## Protein content of newborn wild-type mouse back skin (rows 1–400 of 3604)

Back skin was taken from newborn wild-type mice, shaved, snap-frozen and homogenized whole for label-free proteomics. These animals served as controls in a study of a mouse model of recessive dystrophic epidermolysis bullosa, a blistering disease caused by a lack of collagen VII. Collagen VII forms the anchoring fibrils that attach the epidermis to the dermis.

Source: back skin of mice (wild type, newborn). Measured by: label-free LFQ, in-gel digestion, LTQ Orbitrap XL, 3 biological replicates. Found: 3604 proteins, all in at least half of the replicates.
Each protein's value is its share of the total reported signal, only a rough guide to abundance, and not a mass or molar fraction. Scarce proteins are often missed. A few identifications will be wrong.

Symbol	Share (%)
Krt1	4.8
Krt10	4
Myh8	2.8
Actg1	1.7
Hbb-b1	1.6
Col6a3	1.6
Krt14	1.6
Alb	1.6
Hba	1.3
Hist2h2aa1/H2ac20	1.3
Krt5	1.3
Ttn	1.2
Afp	1.2
Flg	1
Vim	0.98
Ahnak	0.93
Gm20425	0.85
Myh3	0.81
Dsp	0.77
H2bc4/H2bc9/H2bc18/…	0.65
H4c1	0.62
Myl1	0.62
Eef1a1	0.6
Lgals7	0.6
Hspa8	0.57
Hrnr	0.53
H3c2	0.52
Eef2	0.52
Tuba1a/Tuba3a	0.5
Ca3	0.5
Gapdh	0.48
Hsp90ab1	0.48
Tubb4b	0.46
Flg2	0.45
Aldoa	0.43
Plec	0.42
Acta1	0.42
Eno1	0.42
Myl11	0.4
Serpinh1	0.39
Ppia	0.39
Myh9	0.36
Atp5f1b	0.36
Anxa2	0.36
Krt15	0.36
Rps27a/Ubb/Ubc	0.34
Lmna	0.34
Tpm2	0.32
Atp5f1a	0.32
Actn2	0.31
Anxa5	0.31
Hsp90b1	0.31
Hbb-b2	0.3
Krt2	0.29
Ldha	0.29
Col6a1	0.28
Ywhaz	0.28
Ckm	0.27
Tpi1	0.27
Cltc	0.26
Hspa5	0.25
Cfl1	0.25
Sptan1	0.25
Jup	0.25
Vcp	0.24
Actn4	0.24
Flna	0.24
Stfa3	0.24
Aco2	0.24
H1-2	0.23
Eppk1	0.23
Sbsn	0.23
Pkm	0.23
Pdia3	0.23
Anxa6	0.23
Postn	0.23
Fn1	0.23
Hadha	0.23
Krt17	0.21
P4hb	0.21
Asprv1	0.21
Myh7	0.21
Fasn	0.21
Ncl	0.2
Prdx1	0.2
Dync1h1	0.19
Ywhae	0.19
Col6a2	0.19
Hspb1	0.19
Lum	0.18
Des	0.17
Dst	0.17
Tubb5	0.17
Hnrnpk	0.17
Slc25a4	0.17
Nme2	0.17
Pygm	0.16
Lmnb1	0.16
H2ax	0.16
Rps3	0.16
Sfn	0.16
Sptbn1	0.16
Hnrnpa3	0.15
Acaa2	0.15
Flnc	0.15
Neb	0.15
Rps7	0.15
Col12a1	0.15
Eif4a1	0.15
Hnrnpa2b1	0.15
Hspd1	0.15
Calm1	0.15
Apoa1	0.15
Col14a1	0.14
Col1a1	0.14
Hnrnpu	0.14
Cstdc5	0.14
Rpsa	0.14
Ppm1g	0.14
Cs	0.14
Anxa1	0.14
Mdh2	0.14
Fgb	0.13
Eno3	0.13
Uba1	0.13
Fgg	0.13
Fga	0.13
Rpl6	0.13
Msn	0.13
Dmkn	0.13
Ppib	0.12
Rps18	0.12
Fabp4	0.12
Calm4	0.12
Prdx2	0.12
Atp2a1	0.12
Rps4x	0.12
Rplp0	0.12
Pgk1	0.12
Serpinb5	0.12
Ppl	0.12
Tpm3	0.11
Hnrnpa1	0.11
Rpl4	0.11
Tln1	0.11
Tnnt3	0.11
Hspa4	0.11
Hsp90aa1	0.11
Npm1	0.11
Hspa9	0.11
Sfpq	0.11
Pdia6	0.11
Pgam1	0.11
Etfa	0.11
Ckap4	0.11
Rps14	0.11
Krt79	0.11
Tkt	0.11
Ywhab	0.11
Gdi2	0.11
Ttr	0.11
Cpa3	0.11
Iqgap1	0.11
Acsl1	0.11
Rplp2	0.11
Rps16	0.11
Mybpc1	0.1
Hist1h2af/H2ac12/H2ac25/…	0.1
Col1a2	0.1
Hnrnpf	0.1
Rps8	0.1
Vdac1	0.1
Rpl7a	0.1
C3	0.099
Acat1	0.097
Rps2	0.096
Uqcrc2	0.095
Calr	0.095
Rpl7	0.095
Pc	0.094
Rps6	0.094
Rpl13	0.092
Lgals1	0.091
Dsg1b	0.09
Canx	0.09
Prdx4	0.09
Ptbp1	0.09
Rps9	0.086
Myh10	0.086
Arhgdia	0.086
Tnxb	0.086
Fkbp1a	0.086
Rps19	0.086
Pkp1	0.085
Cma1	0.085
Ran	0.085
Idh1	0.084
Npl	0.084
Rack1	0.084
Eef1g	0.083
Phb1	0.083
Apoa4	0.082
Tagln2	0.082
Pebp1	0.081
Snd1	0.08
Gpi	0.08
Rps13	0.08
Kpnb1	0.079
Dcn	0.079
Idh2	0.079
Fabp5	0.078
Rpl18	0.078
Rps3a	0.077
Tcp1	0.077
Rab1a	0.076
Pfn1	0.076
Hnrnpab	0.076
Ywhag	0.076
H1-1	0.075
Mtco2	0.075
Flnb	0.075
Serpina1b	0.075
Phb2	0.074
Mdh1	0.074
Actbl2	0.074
Arf1/Arf3	0.074
Eif5a	0.073
Slc25a3	0.072
Rrbp1	0.072
Pgam2	0.071
Eef1d	0.071
Cavin1	0.071
Cse1l	0.071
Atp5pd	0.071
Hadhb	0.07
Ganab	0.07
Rps17	0.07
Hspg2	0.069
Pabpc1	0.069
Pzp	0.069
Gsn	0.068
Vcl	0.068
Ogdh	0.067
Ogn	0.067
Tpm4	0.067
Pcbp1	0.067
Myl6	0.067
Prdx5	0.066
Rpl31	0.066
Hal	0.065
Rpl15	0.065
Hnrnpm	0.064
Ddx3x/D1Pas1	0.064
Ptma	0.064
Hmgb1	0.064
Cct2	0.064
H1-5	0.063
Acly	0.063
Rpl11	0.063
Gpd1	0.063
Pdia4	0.063
Myl6b	0.062
Cand1	0.062
Rpl12	0.062
Etfb	0.062
Bgn	0.061
Cct8	0.061
Rpl23a	0.061
Aldh2	0.061
Rps11	0.061
Ywhaq	0.06
Serpinb12	0.06
Krt78	0.059
H2az2/H2az1	0.059
Ube2n	0.059
Hsd17b10	0.059
Ctnna1	0.059
Cct6a	0.059
Ahsg	0.059
Rbm3	0.058
Ywhah	0.058
Fus	0.058
Rps5	0.058
Copa	0.058
Rpl10a	0.058
Ehd2	0.058
Utp14a	0.057
Atp5po	0.057
Krt77	0.057
Marcks	0.057
Dhx9	0.057
Rpl3	0.057
Slc25a5	0.057
Dbi	0.056
Ddx5	0.056
Rps10	0.056
Pa2g4	0.056
Rps12	0.056
Hadh	0.056
Trim29	0.056
Rpl10/Rpl10l	0.055
Acadvl	0.055
Rpl26	0.055
Copb1	0.054
Rpl5	0.054
Rpl8	0.054
Rps15a	0.054
Hspe1	0.054
Ap2b1	0.053
Rpl9	0.053
Ppp2r1a	0.053
Sod1	0.053
H1-4	0.052
Cct4	0.052
Tufm	0.052
Hnrnpd	0.052
Hdlbp	0.051
Syncrip	0.051
Rpl27	0.051
Uqcrc1	0.051
Ahnak2	0.051
Ftl1	0.05
Cav1	0.05
Dpysl2	0.05
Srl	0.05
Flg2	0.05
Hspa1a/Hspa1b	0.05
Evpl	0.049
Usp5	0.049
Psmd2	0.049
Ide	0.049
Glo1	0.049
Hnrnpl	0.048
Set	0.048
Tuba1c	0.048
Rps25	0.048
Got2	0.048
Rab11b	0.048
Cap1	0.048
Tpt1	0.048
Cct5	0.048
Myoz1	0.048
Psma2	0.048
Clic1	0.047
Serbp1	0.047
Nedd4	0.047
Ybx1	0.047
Eif3a	0.047
Trim28	0.047
Ap2a2	0.046
Cct7	0.046
Rpl23	0.046
Acadm	0.046
Rpl19	0.046
Matr3	0.046
Ndufs1	0.046
Rpn1	0.046
Immt	0.045
Blmh	0.045
S100a11	0.045
Serpinb1a	0.045
Cox4i1	0.045
Map4	0.045
Fh	0.045
Gstp1	0.045
Sh3gl1	0.044
Tardbp	0.044
H3-3a/H3-5	0.044
Mybbp1a	0.044
Idh3a	0.044
Vars1	0.043
Nono	0.043
Myl4	0.043
Naca	0.043
Acadl	0.043
Khsrp	0.043
Tgm3	0.042
Cct3	0.042
Psma7	0.042
Myom2	0.042
Cyb5a	0.042
Eprs1	0.042
Fam162a	0.042
Sec31a	0.041
Capzb	0.041
Atp5f1d	0.041
Cyb5r3	0.041
Rpl13a	0.041
Ahcy	0.041
Atp1a1	0.041
Sdha	0.041
Copg1	0.041
Rab7a	0.041
F13a1	0.041
Prdx6	0.041
Stip1	0.04
Cat	0.04
Glud1	0.04
Lgals3	0.04
Gsto1	0.04

Epidermal keratins 1 and 10 lead the list, with keratins 14 and 5 also high, together with filaggrin, hornerin and desmoplakin from the cornifying and adhesive layers of the epidermis. Skeletal muscle proteins rank high, including the perinatal myosin-8, embryonic myosin-3 and titin, most likely from the panniculus carnosus muscle layer beneath rodent skin. Hemoglobin, albumin and alpha-fetoprotein reflect blood and fetal-type serum in newborn tissue.